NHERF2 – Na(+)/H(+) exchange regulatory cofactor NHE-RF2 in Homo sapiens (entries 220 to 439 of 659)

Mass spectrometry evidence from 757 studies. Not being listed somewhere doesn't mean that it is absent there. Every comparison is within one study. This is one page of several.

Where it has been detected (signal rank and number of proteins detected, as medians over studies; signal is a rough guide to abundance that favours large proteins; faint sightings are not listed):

lung tumor; #2500 of 5700 (4 studies, 1600 to 2600)
prostate cancer cells; #3300 of 9600 (1 study)
22Rv1 cells; #2400 of 5200 (7 studies, 710 to 4100)
bronchial epithelial cells; #2300 of 4600 (2 studies, 2100 to 2400)
pancreatic tumor; #3100 of 8200 (2 studies, 2900 to 3200)
bladder cancer cell lines; #2400 of 4900 (1 study)
osteosarcoma cells; #2800 of 7100 (1 study)
KGN cells; #2200 of 4200 (2 studies, 2100 to 2300)
HFFF2 cells (Homo sapiens with Human betaherpesvirus 5); #2800 of 6800 (1 study)
AC16 cells (Homo sapiens with Severe acute respiratory syndrome coronavirus 2); #2200 of 4400 (1 study)
SW620 cells; #2800 of 6800 (3 studies, 2500 to 3300)
HAP1 cells; #2900 of 7100 (9 studies, middle half 2700 to 3700)
cerebellum; #2100 of 3800 (1 study)
WM-266-4 cells; #1700 of 2500 (1 study)
hepatocyte spheroids; #2000 of 3400 (2 studies, 1800 to 2200)
brain endothelial cells; #3200 of 8500 (1 study)
DKFZ-BT66 cells; #2600 of 5700 (1 study)
LNCaP cells; #2700 of 6100 (6 studies, 1800 to 4600)
thoracic aorta; #2800 of 6800 (1 study)
breast; #2200 of 4200 (2 studies, 1800 to 2700)
placental villi (Homo sapiens with Zika virus); #2000 of 3200 (1 study)
SK-MEL-28 cells; #3600 of 11000 (1 study)
cardiac endothelial cells; #3200 of 8400 (1 study)
KURAMOCHI cells; #2500 of 5100 (1 study)
pancreas; #2600 of 5400 (4 studies, 1300 to 3700)
endothelial colony forming cells; #3200 of 8300 (1 study)
ovarian carcinoma; #2300 of 4400 (1 study)
PC-3 and PC-3M cells; #1800 of 2600 (1 study)
bone marrow mesenchymal stem cells; #2600 of 5500 (2 studies, 1800 to 3400)
Capan-2 cells; #2500 of 4900 (1 study)
1321N1 cells; #3700 of 11000 (1 study)
pancreatic cancer cells; #2900 of 7000 (2 studies, 2200 to 3700)
HFFF-TERT fibroblasts (Homo sapiens with Human betaherpesvirus 5); #2900 of 7000 (2 studies, 2800 to 3100)
bone marrow mesenchymal stromal cells; #2700 of 5800 (1 study)
HPAC cells; #2300 of 4300 (2 studies, 1700 to 3000)
paraganglioma; #2100 of 3500 (1 study)
IMR-90 cells; #3100 of 7500 (1 study)
iris; #1900 of 2800 (1 study)
glioblastoma cells; #2600 of 5200 (4 studies, 1100 to 5300)
urothelial cells (Homo sapiens with BK polyomavirus); #3100 of 7500 (1 study)
LM3 cells; #2600 of 5300 (1 study)
premotor cortex; #2200 of 3700 (1 study)
HCT116 cells; #2800 of 6100 (20 studies, middle half 2100 to 3100)
1BR3-hTERT cells; #3100 of 7400 (1 study)
renal proximal tubular epithelial cells; #3200 of 7500 (1 study)
urothelial cells; #3200 of 7500 (1 study)
renal proximal tubular epithelial cells (Homo sapiens with BK polyomavirus); #3200 of 7500 (1 study)
Huh7 cells (Homo sapiens with SARS coronavirus); #3000 of 6500 (1 study)
tumor pericytes; #2800 of 5600 (1 study)
Caki-2 cells; #2100 of 3300 (1 study)
iPSC-derived myoblasts; #2800 of 5700 (1 study)
HaCaT cells; #3400 of 8400 (3 studies, 1100 to 5200)
colorectal tumor; #3300 of 8000 (2 studies, 2100 to 4600)
VCaP cells; #2900 of 6300 (2 studies, 2800 to 3000)
gastric cancer cell lines; #3200 of 7500 (1 study)
SW480 cells; #3300 of 7900 (5 studies, 2700 to 5100)
HFF-1 cells (Homo sapiens with Monkeypox virus); #2100 of 3000 (1 study)
N/TERT-1 keratinocytes; #3100 of 6900 (1 study)
Calu-3 cells (Homo sapiens with Severe acute respiratory syndrome coronavirus 2); #3200 of 7400 (2 studies, 3200 to 3300)
heart; #2400 of 4200 (3 studies, 960 to 2900)
cancer cell lines; #3100 of 6900 (2 studies, 2100 to 4200)
liver endothelial cells; #3500 of 8400 (1 study)
colon mucosa; #2600 of 4600 (2 studies, 2400 to 2700)
astrocytes (Homo sapiens with Human immunodeficiency virus 1 with Severe acute respiratory syndrome coronavirus 2); #2800 of 5600 (1 study)
SK-N-SH cells (Homo sapiens with Severe acute respiratory syndrome coronavirus 2); #2600 of 4600 (1 study)
umbilical vein endothelial cells; #2900 of 5600 (4 studies, 1100 to 3700)
iPSC-derived cardioids; #2600 of 4600 (1 study)
OE19 cells; #2200 of 3200 (1 study)
ovarian clear cell carcinoma cells; #3000 of 6100 (1 study)
SUM159PT cells; #3100 of 6400 (3 studies, 2200 to 3300)
synovial fibroblasts; #2400 of 4100 (2 studies, 1100 to 3800)
astrocytes (Homo sapiens with Severe acute respiratory syndrome coronavirus 2); #2900 of 5600 (1 study)
LNCaP AI cells; #3200 of 6700 (1 study)
HEK293T cells; #3100 of 6400 (20 studies, middle half 1800 to 3900)
cancer-associated fibroblasts; #3200 of 6700 (2 studies, 2400 to 3900)
AML cells; #3100 of 6600 (1 study)
HGEK-16 gingival keratinocytes (Homo sapiens with Aggregatibacter actinomycetemcomitans); #2200 of 3300 (1 study)
BT-474 cells; #3000 of 6100 (3 studies, 1800 to 4500)
soleus muscle; #2600 of 4700 (2 studies, 2200 to 3100)
bone marrow mesenchymal progenitor cells; #2300 of 3500 (1 study)
Huh7 cells; #3300 of 7400 (9 studies, middle half 2500 to 3500)
HEK293A cells; #2600 of 4400 (1 study)
HGEK-16 gingival keratinocytes (Homo sapiens with Aggregatibacter aphrophilus with Aggregatibacter actinomycetemcomitans); #2300 of 3300 (1 study)
SK-N-SH cells (Homo sapiens with Japanese encephalitis virus); #2200 of 3200 (1 study)
colorectal adenoma; #3100 of 6300 (2 studies, 2900 to 3300)
hESC-derived organoids; #3300 of 7200 (1 study)
colon goblet cells; #3200 of 6800 (1 study)
BT-20 cells; #3600 of 8100 (1 study)
SCC-25 cells; #2300 of 3300 (1 study)
EGI-1 cells; #3000 of 5800 (1 study)
temporal artery; #2600 of 4200 (1 study)
Calu-3 cells; #3400 of 7400 (1 study)
astrocytes; #3000 of 5600 (1 study)
embryoid bodies; #3400 of 7200 (1 study)
U2OS cells; #3300 of 6700 (11 studies, middle half 3000 to 4500)
143B cells; #2700 of 4500 (1 study)
KM12 cells; #3300 of 6700 (1 study)
Caco-2 cells; #3200 of 6300 (2 studies, 2600 to 3800)
hippocampal graft (Homo sapiens with Mus musculus); #3500 of 7600 (1 study)
HCC1937 cells; #2600 of 4100 (1 study)
HepG2 cells; #3400 of 7200 (14 studies, middle half 3100 to 4100)
colon; #2700 of 4600 (4 studies, 1200 to 2900)
osteoblasts; #3400 of 7100 (1 study)
KM12C cells; #3400 of 6800 (1 study)
SK-N-BE(2) cells; #3600 of 7600 (1 study)
transplanted colon organoids; #2800 of 4700 (1 study)
colorectal cancer organoids; #3300 of 6200 (1 study)
KM12L4a cells; #3100 of 5600 (1 study)
proximal tubular epithelial cells; #3300 of 6400 (1 study)
OVSAHO cells; #3000 of 5000 (1 study)
SiHa cells (Homo sapiens with Human papillomavirus type 16); #2600 of 3900 (1 study)
ERα-CALUX cells; #2900 of 4700 (1 study)
liver metastasis; #3500 of 7000 (1 study)
C-28/I2 cells; #2600 of 3800 (1 study)
MIA PaCa-2 cells; #3300 of 6100 (7 studies, 870 to 4900)
THP-1 cells; #3400 of 6200 (3 studies, 1400 to 4100)
trophectoderm-like cells; #4000 of 8600 (1 study)
Caco-2 cells (Homo sapiens with Severe acute respiratory syndrome coronavirus 2); #3300 of 6100 (2 studies, 2800 to 3900)
H4 cells; #3100 of 5100 (1 study)
SET-2 cells; #3300 of 5900 (1 study)
Huh7 cells (Homo sapiens with Severe acute respiratory syndrome coronavirus 2); #3700 of 7600 (1 study)
293T cells; #3700 of 7600 (1 study)
hepatic stellate cells; #3500 of 6400 (1 study)
BT-549 cells; #3000 of 4800 (1 study)
PNT1A cells; #3200 of 5300 (1 study)
blood outgrowth endothelial cells; #4000 of 8300 (1 study)
293T cells (Homo sapiens with Severe acute respiratory syndrome coronavirus 2); #3800 of 7600 (1 study)
451Lu cells; #2800 of 4000 (1 study)
HEK293 cells; #3700 of 7100 (24 studies, middle half 2900 to 4000)
nasal mucosa; #2800 of 4000 (1 study)
induced neurons; #3900 of 8000 (2 studies, 3500 to 4400)
JJN-3 cells; #4100 of 8400 (1 study)
A549-ACE2 cells; #3300 of 5700 (3 studies, 3100 to 3400)
HLE-B3 cells; #3000 of 4600 (1 study)
induced pluripotent stem cells; #3900 of 7800 (9 studies, middle half 3000 to 5200)
VL-17A cells; #3500 of 6100 (1 study)
LPS141 cells; #3600 of 6600 (1 study)
A549-ACE2 cells (Homo sapiens with Severe acute respiratory syndrome coronavirus 2); #3400 of 5700 (3 studies, 3000 to 3400)
colon organoids; #3900 of 7500 (1 study)
prostate cancer organoids; #3800 of 7100 (1 study)
T-REx-293 cells; #4300 of 8900 (1 study)
OECM-1 cells; #3700 of 6700 (1 study)
midbrain organoids; #3600 of 6300 (1 study)
K562 cells; #3800 of 6900 (11 studies, middle half 3700 to 4100)
MCF10A cells; #3900 of 7300 (4 studies, 2300 to 5500)
A549-ACE2 cells (Homo sapiens with Severe acute respiratory syndrome-related coronavirus); #3500 of 5700 (1 study)
NIH:OVCAR-3 cells; #3300 of 4900 (1 study)
Ewing sarcoma xenograft tumors (Homo sapiens with Mus musculus); #3500 of 5600 (1 study)
SaOS-2 cells; #3400 of 5400 (2 studies, 2400 to 4500)
Flp-In 293 cells; #4100 of 7700 (1 study)
ARPE-19 cells; #4200 of 8300 (1 study)
medulloblastoma; #4200 of 8200 (1 study)
medulloblastoma tumor; #4300 of 8300 (1 study)
cerebral organoids; #3900 of 6900 (2 studies, 3500 to 4400)
Ewing sarcoma cells; #4100 of 7300 (1 study)
HFFF-TERT fibroblasts (Homo sapiens with human cytomegalovirus); #3600 of 5800 (1 study)
DU145 cells; #3800 of 6200 (2 studies, 3700 to 3800)
iPSC-derived dopaminergic neurons; #4500 of 8800 (1 study)
iPSC-derived neural cells; #4400 of 8300 (1 study)
KM12SM cells; #4000 of 6700 (1 study)
SH-SY5Y cells; #4500 of 8600 (8 studies, middle half 3800 to 4900)
HEK293T cells (Homo sapiens with Severe acute respiratory syndrome coronavirus 2); #3600 of 5200 (1 study)
embryonic stem cells; #4800 of 9300 (2 studies, 4500 to 5000)
AC16 cells; #4000 of 6500 (2 studies, 3600 to 4400)
HEK293 Flp-In cells; #4600 of 8400 (1 study)
enteroids; #4000 of 6300 (1 study)
jejunal enteroids; #4100 of 6700 (1 study)
pancreatic stroma; #3700 of 5300 (1 study)
DLD-1 cells; #4800 of 8900 (3 studies, 1600 to 5300)
iPSC-derived cardiomyocytes; #4100 of 6500 (3 studies, 3900 to 4100)
Jurkat cells; #4600 of 8000 (4 studies, 1100 to 6100)
SKM-1 cells; #4000 of 6000 (1 study)
iPSC-derived cardiac cells; #4300 of 6800 (1 study)
QBI-293 cells; #4400 of 7000 (1 study)
cholangiocytes; #4500 of 7500 (1 study)
OCI-AML3 cells; #4100 of 6000 (1 study)
SK-MEL-147 cells; #4700 of 8000 (1 study)
KG-1 cells; #4100 of 6000 (1 study)
testis; #4000 of 5700 (1 study)
HUVEC-CS cells; #4100 of 5900 (1 study)
iPSC-derived midbrain progenitor cells; #4400 of 6700 (1 study)
patient-derived tumoroids; #4400 of 6600 (1 study)
OV81.2 cells; #4600 of 7200 (1 study)
cultured cancer cells; #5000 of 8300 (1 study)
NCI-H929 cells; #5100 of 8500 (1 study)
jejunal mucosa; #4500 of 6400 (1 study)
iPSC-derived midbrain dopaminergic neurons; #4600 of 6800 (2 studies, 4300 to 4900)
glioma stem cells; #5200 of 8500 (2 studies, 4500 to 6000)
SW1463 cells; #5400 of 8600 (1 study)
WM239A cells; #4900 of 7200 (1 study)
COR-L24 cells; #5500 of 8500 (1 study)
BLM cells; #5300 of 7700 (1 study)
KCNR cells; #5700 of 8700 (1 study)
lymphoma cell lines; #6300 of 9100 (1 study)

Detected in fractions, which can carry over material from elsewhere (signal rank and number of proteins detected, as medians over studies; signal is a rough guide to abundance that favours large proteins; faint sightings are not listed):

ASC52telo cells, extracellular vesicles; #210 of 3700 (1 study)
MDA-MB-231 cells, membranes; #240 of 4300 (1 study)
cerebral cortex, microvessels; #350 of 6100 (1 study)
iPSC-derived astrocytes, extracellular vesicles; #290 of 3600 (1 study)
white matter, extracellular vesicles; #290 of 3500 (1 study)
PC-3 cells, extracellular vesicles; #180 of 1000 (1 study)
bronchial epithelial cells, mucus; #380 of 4000 (1 study)
nasal epithelial cells, mucus; #390 of 4000 (1 study)
iPSC-derived astrocytes, extracellular vesicles (Homo sapiens with JC polyomavirus); #380 of 3600 (1 study)
kidney tubulointerstitium, cellular fraction; #280 of 2000 (1 study)
PANC-1 cells, extracellular vesicles; #330 of 2500 (1 study)
glomerulus, cellular fraction; #320 of 2300 (1 study)
HFFF-TERT fibroblasts, cell surface; #290 of 1900 (2 studies, 280 to 290)
A549 cells, early endosomes (Homo sapiens with Influenza A virus); #700 of 7400 (1 study)
hippocampus, RIPA buffer extract; #540 of 4200 (1 study)
MDA-MB-231 cells, extracellular vesicles; #370 of 1900 (3 studies, 370 to 440)
kidney organoids, extracellular matrix; #520 of 3500 (1 study)
HEK293T cells, extracellular vesicles; #420 of 2300 (4 studies, 340 to 520)
MDA-MB-231 cells, nucleus; #610 of 4600 (1 study)
spinal cord, synaptoneurosomes; #670 of 5500 (1 study)
pancreatic cancer cell lines, cell surface; #590 of 3600 (1 study)
A549 cells, late endosomes (Homo sapiens with Influenza A virus); #990 of 7200 (1 study)
urine, extracellular vesicles; #520 of 2000 (2 studies, 300 to 750)
fibroblasts, mitochondria; #580 of 2300 (1 study)
seminal plasma, extracellular vesicles; #570 of 2200 (1 study)
HCT116 cells, membranes; #770 of 3800 (1 study)